PS 32:2

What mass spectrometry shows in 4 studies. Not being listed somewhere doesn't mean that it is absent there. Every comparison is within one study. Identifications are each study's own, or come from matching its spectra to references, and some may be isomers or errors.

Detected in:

- eggs (Aedes albopictus); 1 study
- head (Drosophila melanogaster); 1 study
- BT-549 cells (Homo sapiens); 1 study
- skeletal muscle (Mus musculus); 1 study